RIC8A, Chaperone Ric-8A in Macaca fascicularis

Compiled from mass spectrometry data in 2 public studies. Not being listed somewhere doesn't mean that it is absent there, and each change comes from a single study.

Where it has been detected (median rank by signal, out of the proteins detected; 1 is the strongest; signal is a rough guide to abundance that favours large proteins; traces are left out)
  cerebral cortex | #2200 of 5300 (1 study)
  spinal cord | #2300 of 5200 (1 study)

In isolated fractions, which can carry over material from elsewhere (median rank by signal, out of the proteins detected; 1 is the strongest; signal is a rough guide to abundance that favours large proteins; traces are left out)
  cerebral cortex, synaptosomes | #2200 of 7900 (1 study)